**I79_005133 – procollagen galactosyltransferase in Cricetulus griseus**

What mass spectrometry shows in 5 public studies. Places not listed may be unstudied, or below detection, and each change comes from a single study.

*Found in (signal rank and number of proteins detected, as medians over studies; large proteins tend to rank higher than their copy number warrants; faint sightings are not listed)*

• CHO-K1GS cells	rank 340 of 4700 (1 study)
• CHO-K1 cells	rank 640 of 4400 (3 studies, 360 to 640)

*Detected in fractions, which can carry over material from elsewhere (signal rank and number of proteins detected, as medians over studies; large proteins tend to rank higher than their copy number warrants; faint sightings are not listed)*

• CHO cells, subcellular fractions pooled	rank 560 of 4600 (1 study)

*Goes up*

• CHO-K1 suspension cells from bioreactor cultures | late death phase vs logarithmic phase | 4.5× (n=2)